CALCOCO1, Calcium-binding and coiled-coil domain-containing protein 1, Homo sapiens [Q9P1Z2] (entries 1 to 175 of 350)

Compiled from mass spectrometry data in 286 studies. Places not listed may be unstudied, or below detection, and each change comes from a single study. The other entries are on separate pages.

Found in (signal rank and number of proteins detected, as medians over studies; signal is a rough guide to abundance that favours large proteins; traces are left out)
- CA1 region of hippocampus: #570 of 5300 (1 study)
- foreskin fibroblasts: #840 of 7200 (1 study)
- Purkinje cells: #580 of 3400 (1 study)
- left ventricle myocardium: #600 of 2700 (1 study)
- prefrontal cortex: #1300 of 8500 (1 study)
- soleus muscle: #1100 of 5800 (1 study)
- Ewing sarcoma cells: #1300 of 7300 (1 study)
- COR-L24 cells: #1400 of 8500 (1 study)
- vertebra bone marrow: #1300 of 5400 (1 study)
- blood platelets: #930 of 2600 (2 studies, 640 to 1200)
- dentate gyrus: #1400 of 4900 (1 study)
- platelets: #1200 of 3300 (6 studies, 930 to 1800)
- pelvis bone marrow: #1500 of 5500 (1 study)
- BT-549 cells: #1800 of 7000 (3 studies, 1700 to 2100)
- bone marrow reticulocytes: #900 of 1700 (1 study)
- JJN-3 cells: #2000 of 8400 (1 study)
- monocyte-derived macrophages: #1600 of 5100 (2 studies, 1200 to 1900)
- reticulocytes: #790 of 1200 (1 study)
- HFFF2 cells (Homo sapiens with Human betaherpesvirus 5): #2000 of 6800 (1 study)
- OCI-Ly1 cells: #2300 of 7900 (1 study)
- skull bone marrow: #1700 of 4300 (1 study)
- peripheral blood mononuclear cells: #2100 of 6500 (2 studies, 2000 to 2300)
- Hs 578T cells: #2000 of 5500 (1 study)
- renal proximal tubular epithelial cells (Homo sapiens with BK polyomavirus): #2300 of 7500 (1 study)
- renal proximal tubular epithelial cells: #2300 of 7500 (1 study)
- cerebral cortex: #2100 of 5600 (3 studies, 1900 to 2900)
- testis: #2100 of 5700 (1 study)
- OVCAR-8 cells: #2200 of 6300 (2 studies, 1700 to 2800)
- mammary xenograft tumor (Homo sapiens with Mus musculus): #2600 of 8100 (1 study)
- valve interstitial cells: #2500 of 7600 (1 study)
- Merkel cell carcinoma xenograft tumor (Homo sapiens with Mus musculus): #3000 of 11000 (1 study)
- LM2 cells: #2500 of 7400 (1 study)
- NCI-H929 cells: #2700 of 8500 (1 study)
- MRC-5 cells: #2300 of 5900 (1 study)
- HFFF-TERT fibroblasts (Homo sapiens with Human betaherpesvirus 5): #2500 of 7000 (2 studies, 2100 to 3000)
- urothelial cells (Homo sapiens with BK polyomavirus): #2600 of 7500 (1 study)
- hippocampus: #2000 of 4200 (3 studies, 470 to 2200)
- MRC-5 cells (Homo sapiens with Simian adenovirus Y25 with Severe acute respiratory syndrome coronavirus 2): #2300 of 5900 (1 study)
- fibroblasts (Homo sapiens with human cytomegalovirus): #2500 of 6600 (1 study)
- white matter: #2500 of 6900 (1 study)
- embryoid bodies: #2600 of 7200 (1 study)
- Flp-In 293 cells: #2800 of 7700 (1 study)
- urothelial cells: #2700 of 7500 (1 study)
- RC-K8 cells: #2800 of 7800 (1 study)
- temporal cortex: #2200 of 4800 (2 studies, 2000 to 2500)
- HaCaT cells (Homo sapiens with Human alphaherpesvirus 1): #2600 of 6600 (1 study)
- IMR-90 cells: #2800 of 7500 (1 study)
- skin: #1900 of 3400 (1 study)
- mesangial cells: #2800 of 6800 (1 study)
- cholangiocytes: #2900 of 7500 (1 study)
- skull: #2500 of 5100 (1 study)
- 2-cell embryo: #2700 of 6100 (1 study)
- dermal fibroblasts: #2600 of 5800 (5 studies, 1500 to 5000)
- HFFF2 cells: #2800 of 6700 (1 study)
- vertebra: #2600 of 5700 (1 study)
- T47D cells: #2400 of 4800 (1 study)
- skin-derived mast cells: #2200 of 4100 (1 study)
- HaCaT cells: #2900 of 6600 (1 study)
- perirhinal cortex: #2500 of 4900 (1 study)
- hippocampal graft (Homo sapiens with Mus musculus): #3100 of 7600 (1 study)
- pelvis: #2600 of 5400 (1 study)
- 1BR3-hTERT cells: #3100 of 7400 (1 study)
- myocardium: #2800 of 6000 (1 study)
- cultured adipocytes: #2800 of 6000 (1 study)
- entorhinal cortex: #2600 of 4800 (1 study)
- AsPC-1 cells: #3000 of 6700 (1 study)
- premotor cortex: #2300 of 3700 (1 study)
- LX-2 cells: #3200 of 7300 (2 studies, 2500 to 3800)
- MCF7 cells: #3200 of 7000 (4 studies, 480 to 5200)
- mesenchymal stem cells: #3200 of 7200 (2 studies, 2300 to 4100)
- blood: #2200 of 3400 (1 study)
- differentiated neural progenitor cells: #2900 of 5900 (1 study)
- cancer-associated fibroblasts: #3000 of 6400 (1 study)
- cerebral organoids: #3200 of 6900 (2 studies, 2700 to 3700)
- osteoblasts: #3300 of 7100 (1 study)
- middle temporal gyrus: #2200 of 3200 (1 study)
- TIG-3 cells: #3200 of 6700 (1 study)
- right atrium: #2900 of 5200 (2 studies, 2500 to 3300)
- TT cells: #3600 of 8100 (1 study)
- SW1990 cells: #3300 of 7000 (1 study)
- gingival fibroblasts (Homo sapiens with Human alphaherpesvirus 1): #2900 of 5200 (1 study)
- stratum corneum: #2400 of 3500 (1 study)
- colorectal cancer organoids: #3200 of 6200 (1 study)
- coronary artery smooth muscle cells: #2500 of 3800 (1 study)
- cancer cell lines: #3500 of 6900 (2 studies, 3200 to 3700)
- K029A cells: #3400 of 6600 (1 study)
- ARPE-19 cells: #3800 of 8300 (1 study)
- iPSC-derived astrocytes: #3500 of 6900 (2 studies, 2200 to 4700)
- synovial membrane: #3500 of 7000 (1 study)
- anterior lens capsule: #3100 of 5500 (1 study)
- BT-474 cells: #2900 of 4800 (1 study)
- brain: #3000 of 5100 (3 studies, 2700 to 3500)
- hTERT RPE-1 cells: #3800 of 7800 (2 studies, 3000 to 4500)
- skin organoid epidermis: #3600 of 7100 (1 study)
- bone marrow plasma cells: #3300 of 5900 (1 study)
- left atrium: #3100 of 5300 (1 study)
- TEX cells: #3500 of 6800 (1 study)
- brainstem: #2700 of 4000 (1 study)
- induced pluripotent stem cells: #4000 of 8400 (2 studies, 2600 to 5300)
- HT-1080 cells: #4000 of 8500 (2 studies, 2500 to 5500)
- keratinocytes: #3000 of 4900 (1 study)
- germinal vesicle oocytes: #3400 of 6000 (1 study)
- KMS-34 cells: #3000 of 4700 (1 study)
- kidney tubular epithelial cells: #4300 of 9200 (1 study)
- EA.hy926 cells: #4000 of 7900 (2 studies, 3500 to 4400)
- HFF-1 cells (Homo sapiens with Human betaherpesvirus 5): #3200 of 5100 (1 study)
- blastocyst: #3400 of 5800 (1 study)
- choroid plexus organoids: #3600 of 6300 (1 study)
- subcutaneous adipose tissue: #3100 of 4800 (2 studies, 2700 to 3500)
- pancreatic islets: #3100 of 4700 (1 study)
- HEK293 cells: #4000 of 7800 (8 studies, middle half 3400 to 4400)
- MDA-MB-231 cells: #3800 of 7000 (5 studies, 2100 to 5600)
- pericytes (Homo sapiens with Severe acute respiratory syndrome coronavirus 2): #3700 of 6500 (1 study)
- hepatic stellate cells: #3700 of 6400 (1 study)
- NCI-H1568 cells: #3900 of 7200 (1 study)
- skin fibroblasts: #3900 of 7300 (2 studies, 3800 to 4000)
- SH-SY5Y cells: #4400 of 8900 (4 studies, 4000 to 5900)
- RKO cells: #4000 of 7100 (2 studies, 3100 to 4900)
- interventricular septum: #3500 of 5400 (1 study)
- pleura: #3500 of 5500 (1 study)
- BT-20 cells: #4300 of 8100 (1 study)
- HFFF-TERT fibroblasts (Homo sapiens with human cytomegalovirus): #3600 of 5800 (1 study)
- left ventricle: #3700 of 6100 (2 studies, 3100 to 4300)
- Ramos cells: #3900 of 6800 (1 study)
- KBM-7 cells: #4100 of 7500 (1 study)
- Flp-In T-REx 293 cells: #4400 of 8300 (1 study)
- iPSC-derived dopaminergic neurons: #4500 of 8800 (1 study)
- embryonic stem cells: #4600 of 9300 (2 studies, 4500 to 4800)
- SK-MEL-28 cells: #5000 of 11000 (1 study)
- MM.1S cells: #4200 of 7600 (2 studies, 4000 to 4400)
- pericytes (Homo sapiens with Human immunodeficiency virus 1 with Severe acute respiratory syndrome coronavirus 2): #3900 of 6500 (1 study)
- retinal pigment epithelium: #4100 of 7100 (1 study)
- MDA-MB-468 cells: #4500 of 8800 (2 studies, 4500 to 4600)
- PANC-1 cells: #4200 of 7500 (2 studies, 3100 to 5300)
- NCI-H660 cells: #4700 of 9500 (1 study)
- colon organoids: #4100 of 6800 (1 study)
- SW480 cells: #4600 of 8500 (3 studies, 4600 to 4800)
- A375 cells: #4300 of 7400 (4 studies, 2600 to 5400)
- fibroblasts: #4200 of 7300 (1 study)
- aortic smooth muscle cells: #3600 of 5300 (1 study)
- bone marrow mesenchymal stem cells: #4200 of 7100 (1 study)
- 1321N1 cells: #5200 of 11000 (1 study)
- HUVEC-CS cells: #3900 of 5900 (1 study)
- organotypic epidermis: #4200 of 6700 (1 study)
- prostate cancer organoids: #4300 of 7100 (1 study)
- fibroblasts (Homo sapiens with Murine respirovirus): #4400 of 7300 (1 study)
- SNU-C5 cells (Homo sapiens with Escherichia coli): #4900 of 9100 (1 study)
- proximal tubular epithelial cells: #4100 of 6400 (1 study)
- kidney cortex: #4000 of 6200 (1 study)
- SNU-C5 cells: #4600 of 8000 (1 study)
- cardiac organoids: #4200 of 6600 (1 study)
- dermal microvascular endothelial cells: #4200 of 6500 (1 study)
- HPAC cells: #4100 of 6100 (1 study)
- SW1463 cells: #4800 of 8600 (1 study)
- iPSC-derived astrocytes (Homo sapiens with JC polyomavirus): #4500 of 7600 (1 study)
- iPSC-derived myoblasts: #4000 of 5700 (1 study)
- Ishikawa cells: #4300 of 6800 (1 study)
- medulloblastoma: #4800 of 8200 (1 study)
- HCT116 cells: #4900 of 8700 (5 studies, 4000 to 6500)
- esophagus: #4100 of 6000 (1 study)
- medulloblastoma tumor: #4800 of 8300 (1 study)
- head and neck squamous cell carcinoma tumor: #5100 of 9200 (1 study)
- induced neurons: #4700 of 7800 (2 studies, 3100 to 6300)
- K562 cells: #4600 of 7500 (4 studies, 580 to 5500)
- AML cells: #4400 of 6600 (1 study)
- osteosarcoma cells: #4500 of 7100 (1 study)
- pericytes: #4300 of 6500 (1 study)
- PC-3 cells: #4900 of 8300 (2 studies, 4400 to 5500)
- lung: #5400 of 9800 (2 studies, 4800 to 6000)
- Huh7 cells: #5400 of 9800 (3 studies, 4700 to 6300)
- CD34+ hematopoietic stem/progenitor cells: #4600 of 7000 (1 study)
- articular chondrocytes: #4700 of 7200 (1 study)
- lentoid bodies: #5200 of 8700 (1 study)
- MFM223 and MDA-MB-231 cells: #4600 of 6900 (1 study)
- LPS141 cells: #4500 of 6600 (1 study)